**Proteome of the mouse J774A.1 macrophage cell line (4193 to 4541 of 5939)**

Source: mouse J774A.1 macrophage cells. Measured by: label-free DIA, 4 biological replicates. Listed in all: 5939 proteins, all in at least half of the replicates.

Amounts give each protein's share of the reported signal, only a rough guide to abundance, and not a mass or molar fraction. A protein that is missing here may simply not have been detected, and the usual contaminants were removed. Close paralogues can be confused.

* Gale [8.2 ppm, found in 3 of 4]
* Ccdc25 [8.2 ppm]
* Tyw1 [8.2 ppm]
* Kif16b [8.2 ppm]
* Tbl1x [8.2 ppm]
* Prmt7 [8.1 ppm]
* Zwilch [8.1 ppm]
* Akt1 [8.1 ppm]
* Clcn7 [8.1 ppm]
* Elovl4 [8.1 ppm]
* Dhrs13 [8.1 ppm]
* Arfip2 [8.1 ppm]
* Parp14 [8.1 ppm]
* Hira [8.1 ppm]
* Cuedc2 [8.1 ppm]
* Fbxo3 [8.1 ppm]
* Saraf [8.1 ppm]
* Pithd1 [8.1 ppm]
* Snapin [8.1 ppm, found in 3 of 4]
* Rlim [8.1 ppm]
* Bnip2 [8.1 ppm]
* Mthfsd [8 ppm]
* Tarbp2 [8 ppm]
* Ino80 [8 ppm]
* Recql [8 ppm]
* Med19 [8 ppm]
* Asrgl1 [8 ppm]
* Adgre1 [8 ppm]
* Nt5c3a [8 ppm]
* Spen [8 ppm]
* Actr8 [8 ppm]
* Slmap [8 ppm]
* Parl [8 ppm]
* Dnaaf5 [7.9 ppm]
* Gle1 [7.9 ppm]
* Trps1 [7.9 ppm]
* Scyl3 [7.9 ppm]
* Zfand2b [7.9 ppm]
* Syne1 [7.9 ppm]
* Haus4 [7.9 ppm, found in 3 of 4]
* Mcm3ap [7.9 ppm]
* Add1 [7.9 ppm]
* Appl1 [7.9 ppm]
* Knstrn [7.9 ppm]
* Med7 [7.9 ppm]
* Znf687 [7.9 ppm]
* Gtf3c4 [7.9 ppm]
* Med18 [7.9 ppm]
* Tmed2 [7.9 ppm]
* Brpf3 [7.9 ppm, found in 2 of 4]
* Afdn [7.9 ppm]
* Coq5 [7.9 ppm]
* Exoc6b [7.8 ppm]
* Uck1 [7.8 ppm]
* Ints7 [7.8 ppm]
* Wwox [7.8 ppm]
* Fkbp11 [7.8 ppm]
* Cdc27 [7.8 ppm]
* Entpd1 [7.8 ppm, found in 2 of 4]
* Relb [7.8 ppm, found in 3 of 4]
* Med4 [7.8 ppm]
* Thbd [7.8 ppm]
* Pip5k1a [7.8 ppm]
* Golga4 [7.8 ppm]
* Hebp1 [7.8 ppm]
* Pak1 [7.8 ppm]
* Phyh [7.8 ppm]
* Sap30 [7.7 ppm]
* Yrdc [7.7 ppm]
* Kiaa0513 [7.7 ppm]
* Otud6b [7.7 ppm]
* Dgcr8 [7.7 ppm]
* Bloc1s3 [7.7 ppm, found in 3 of 4]
* Serpinb8 [7.7 ppm]
* Tgoln1 [7.7 ppm, found in 3 of 4]
* Terf2 [7.7 ppm]
* Dusp12 [7.7 ppm]
* Fam133b [7.7 ppm]
* Mef2a [7.7 ppm, found in 2 of 4]
* Kdsr [7.6 ppm]
* Mgmt [7.6 ppm]
* Smap [7.6 ppm]
* Nectin2 [7.6 ppm, found in 3 of 4]
* Notch2 [7.6 ppm]
* Ift22 [7.6 ppm, found in 3 of 4]
* Rsrc1 [7.6 ppm]
* Smg9 [7.5 ppm, found in 3 of 4]
* Hdac6 [7.5 ppm]
* Rad51 [7.5 ppm]
* Pi4kb [7.5 ppm]
* Fam3a [7.5 ppm]
* Lilrb4a [7.5 ppm, found in 3 of 4]
* Snx30 [7.5 ppm]
* Phf2 [7.5 ppm]
* Snx20 [7.5 ppm]
* Hsdl2 [7.5 ppm]
* Dtx3l [7.5 ppm]
* Tcf20 [7.5 ppm]
* Daam1 [7.5 ppm]
* Arl6ip4 [7.5 ppm, found in 3 of 4]
* Mfn1 [7.5 ppm]
* Epha2 [7.5 ppm]
* Nacc1 [7.5 ppm]
* Wdr81 [7.5 ppm]
* Nt5dc3 [7.5 ppm]
* Cmpk2 [7.4 ppm]
* Ankrd44 [7.4 ppm]
* Naf1 [7.4 ppm]
* Eya3 [7.4 ppm]
* Rsbn1 [7.4 ppm]
* Parg [7.4 ppm]
* Rnaseh2a [7.4 ppm]
* Rbfox2 [7.4 ppm]
* Pcif1 [7.4 ppm]
* Chmp7 [7.4 ppm]
* Man1b1 [7.4 ppm]
* Eif4e2 [7.4 ppm]
* Vkorc1l1 [7.4 ppm]
* Trir [7.4 ppm]
* Surf2 [7.3 ppm]
* Parp9 [7.3 ppm]
* Bet1l [7.3 ppm]
* Arap3 [7.3 ppm]
* Srek1 [7.3 ppm]
* Lzic [7.3 ppm, found in 3 of 4]
* Mtmr1 [7.3 ppm]
* Gpatch8 [7.3 ppm, found in 3 of 4]
* Gabarapl2 [7.3 ppm]
* Prr11 [7.3 ppm]
* Mtfr1l [7.3 ppm]
* Ext2 [7.3 ppm]
* Pip4p2 [7.3 ppm]
* Polr3k [7.3 ppm]
* Bard1 [7.3 ppm]
* Syk [7.3 ppm]
* Cyb5r4 [7.2 ppm]
* Shc1 [7.2 ppm]
* Commd3 [7.2 ppm]
* Fndc3a [7.2 ppm]
* Fmo5 [7.2 ppm]
* Kct2 [7.2 ppm]
* Rreb1 [7.2 ppm]
* Gpnmb [7.2 ppm]
* Atp9b [7.2 ppm]
* Il1rap [7.2 ppm, found in 3 of 4]
* Cux1 [7.2 ppm]
* Stard3 [7.1 ppm]
* Atp8a1 [7.1 ppm]
* Spred1 [7.1 ppm]
* Rnf5 [7.1 ppm, found in 2 of 4]
* Sfxn5 [7.1 ppm]
* Ccdc97 [7.1 ppm]
* Rabggta [7.1 ppm]
* Itpripl2 [7.1 ppm]
* Gtf2e2 [7.1 ppm]
* Lxn [7.1 ppm]
* Actr10 [7.1 ppm]
* Ap3b2/Ap3b1 [7 ppm, found in 3 of 4]
* Ints14 [7 ppm]
* Mkrn2 [7 ppm]
* Tmem192 [7 ppm, found in 3 of 4]
* Q5XFZ0, UPF0711 protein C18orf21 homolog [7 ppm]
* Pikfyve [7 ppm]
* Gcfc2 [7 ppm]
* Dcaf5 [7 ppm]
* Cars2 [7 ppm]
* Tspyl1 [7 ppm]
* Ccnb1 [7 ppm]
* Utp14b [7 ppm]
* Plau [7 ppm]
* Lipt1 [7 ppm]
* Egln1 [7 ppm, found in 3 of 4]
* Dph7 [7 ppm]
* Maco1 [7 ppm]
* Anapc2 [7 ppm]
* Tmem131 [7 ppm]
* Banp [7 ppm]
* Carnmt1 [7 ppm, found in 3 of 4]
* Inpp1 [7 ppm]
* Topbp1 [7 ppm]
* Fadd [7 ppm, found in 2 of 4]
* Ccm2 [6.9 ppm]
* Serinc1 [6.9 ppm]
* Ppfibp1 [6.9 ppm]
* Acad11 [6.9 ppm]
* Mrrf [6.9 ppm]
* Zcchc10 [6.9 ppm]
* Pign [6.9 ppm]
* Srf [6.9 ppm, found in 3 of 4]
* Ogfod3 [6.9 ppm, found in 3 of 4]
* Mpi [6.9 ppm]
* Cep41 [6.9 ppm]
* Ppcs [6.9 ppm]
* Irgq [6.9 ppm]
* Arrdc1 [6.9 ppm]
* Borcs5 [6.9 ppm]
* Acsf3 [6.9 ppm]
* Golga1 [6.9 ppm]
* Nme7 [6.8 ppm]
* Ddah2 [6.8 ppm]
* Gtf2h2 [6.8 ppm]
* Scamp1 [6.8 ppm]
* Mvk [6.8 ppm]
* Ankmy2 [6.8 ppm]
* Kntc1 [6.8 ppm]
* Tbc1d13 [6.8 ppm]
* Cryzl1 [6.8 ppm]
* Chuk [6.8 ppm, found in 3 of 4]
* Ctps2 [6.8 ppm]
* Arb2a [6.8 ppm]
* Thada [6.8 ppm]
* Ptpn9 [6.8 ppm]
* Csnk1e [6.7 ppm, found in 3 of 4]
* Vps41 [6.7 ppm]
* Urb1 [6.7 ppm]
* Prrc2b [6.7 ppm]
* Lsm11 [6.7 ppm]
* Gm2a [6.7 ppm, found in 2 of 4]
* Atp6v0a2 [6.7 ppm]
* Fam234b [6.7 ppm]
* Klhl26 [6.7 ppm]
* Lrch1 [6.7 ppm]
* Tmem129 [6.7 ppm]
* Bloc1s5 [6.7 ppm, found in 3 of 4]
* Slc23a2 [6.7 ppm]
* Cdkal1 [6.7 ppm]
* Anapc7 [6.7 ppm]
* Stk17b [6.6 ppm]
* Usp48 [6.6 ppm]
* Cdk7 [6.6 ppm]
* Bltp2 [6.6 ppm]
* Suds3 [6.6 ppm]
* Dvl2 [6.6 ppm]
* Cyhr1 [6.6 ppm]
* Tmod1 [6.6 ppm]
* Rnf25 [6.6 ppm]
* Alkbh7 [6.6 ppm]
* Riok3 [6.6 ppm, found in 3 of 4]
* Alg11 [6.6 ppm]
* Fbxo38 [6.6 ppm]
* Mob2 [6.6 ppm]
* Wdfy3 [6.6 ppm]
* Atg5 [6.6 ppm]
* Ubap1 [6.6 ppm, found in 3 of 4]
* Ubxn7 [6.6 ppm]
* Rps6ka5 [6.6 ppm]
* Q80X32, UPF0461 protein C5orf24 homolog [6.6 ppm]
* Cln8 [6.6 ppm]
* Gphn [6.6 ppm]
* Rnf181 [6.6 ppm]
* Gdap2 [6.6 ppm]
* Rprd1a [6.5 ppm]
* Fgfr1op2 [6.5 ppm]
* Mprip [6.5 ppm]
* Tax1bp1 [6.5 ppm]
* Alg2 [6.5 ppm]
* Dapk3 [6.5 ppm]
* Irak2 [6.5 ppm]
* Ccna2 [6.5 ppm, found in 3 of 4]
* Ercc2 [6.5 ppm]
* Crtc2 [6.5 ppm, found in 3 of 4]
* Chd1l [6.5 ppm]
* Cetn3 [6.5 ppm]
* Kmt2b [6.5 ppm]
* L3mbtl2/Mbtd1 [6.5 ppm, found in 3 of 4]
* Senp7 [6.5 ppm]
* Hgsnat [6.5 ppm, found in 3 of 4]
* Cox15 [6.5 ppm, found in 3 of 4]
* Nckipsd [6.5 ppm]
* Itga8 [6.5 ppm]
* Rbm15b [6.5 ppm]
* Vrk3 [6.5 ppm]
* Aff4 [6.5 ppm]
* Plscr3 [6.4 ppm, found in 2 of 4]
* Tpcn2 [6.4 ppm, found in 3 of 4]
* Prpf18 [6.4 ppm]
* Wipi2 [6.4 ppm]
* Zfand6 [6.4 ppm]
* Selenon [6.4 ppm]
* Gbe1 [6.4 ppm]
* Icmt [6.4 ppm]
* Ivns1abp [6.4 ppm]
* Cog3 [6.4 ppm]
* Derpc [6.4 ppm, found in 3 of 4]
* Arfgap3 [6.4 ppm, found in 3 of 4]
* Map3k1 [6.4 ppm, found in 3 of 4]
* Pxk [6.4 ppm]
* Prkx [6.4 ppm]
* Telo2 [6.3 ppm]
* Nfatc2ip [6.3 ppm, found in 3 of 4]
* Mindy3 [6.3 ppm]
* Uckl1 [6.3 ppm]
* Entpd7 [6.3 ppm]
* Flvcr1 [6.3 ppm]
* Nanp [6.3 ppm]
* Nab2 [6.3 ppm, found in 3 of 4]
* Cops7b [6.3 ppm, found in 3 of 4]
* Lrrc41 [6.3 ppm]
* Mff [6.3 ppm]
* Nfam1 [6.3 ppm, found in 2 of 4]
* Nrbp1 [6.3 ppm]
* Ttc7a [6.3 ppm]
* Cox19 [6.3 ppm, found in 3 of 4]
* Tjp2 [6.3 ppm]
* Gys1 [6.3 ppm]
* Pik3cd [6.2 ppm, found in 3 of 4]
* Tefm [6.2 ppm]
* Brd8 [6.2 ppm]
* B4gat1 [6.2 ppm]
* Zbtb11 [6.2 ppm, found in 3 of 4]
* Adrm1 [6.2 ppm]
* Usp16 [6.2 ppm]
* Fam177a1 [6.2 ppm]
* Steep1 [6.2 ppm, found in 3 of 4]
* Foxred1 [6.2 ppm]
* Coro2a [6.2 ppm]
* Atf7 [6.2 ppm]
* Casc3 [6.2 ppm]
* Crot [6.2 ppm]
* Cyria [6.2 ppm]
* Nsl1 [6.2 ppm]
* Tmem68 [6.2 ppm, found in 3 of 4]
* Ntan1 [6.2 ppm]
* Rab13 [6.2 ppm]
* Calcoco1 [6.2 ppm]
* Mecp2 [6.2 ppm]
* Fosl2 [6.2 ppm, found in 3 of 4]
* Hmgn2 [6.1 ppm]
* Zhx3 [6.1 ppm]
* Sema4c [6.1 ppm]
* Uimc1 [6.1 ppm, found in 3 of 4]
* Mars2 [6.1 ppm]
* Polrmt [6.1 ppm]
* Tbc1d10a [6.1 ppm]
* Cenpb [6.1 ppm]
* Taf5 [6.1 ppm]
* Gemin2 [6.1 ppm]
* Ppip5k1/Ppip5k2 [6.1 ppm]
* Plekhm1 [6.1 ppm, found in 3 of 4]
* Gtf2a1 [6.1 ppm]
* Polr2m [6.1 ppm]
* Gstt3 [6.1 ppm]
* Rai14 [6.1 ppm]
* Stx3 [6.1 ppm]
* Arl6ip1 [6.1 ppm]
* Dock11 [6.1 ppm]
* Khdc4 [6.1 ppm]
* Golga3 [6 ppm]
* Gpr137b [6 ppm, found in 3 of 4]